Cricetulus griseus I79_007146 – ER degradation-enhancing alpha-mannosidase-like 3

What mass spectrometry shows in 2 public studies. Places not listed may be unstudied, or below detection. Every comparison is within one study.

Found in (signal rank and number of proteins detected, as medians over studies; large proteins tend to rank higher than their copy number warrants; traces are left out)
* CHO-K1GS cells — no. 2100 of 4700 (1 study)
* CHO-K1 cells — no. 2500 of 5000 (2 studies, 2400 to 2600)

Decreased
* stationary phase (168 h) vs exponential growth phase (96 h) [non-antibody-producing CHO-K1GS cells grown in shake-flask culture]: 2.3x (n=4)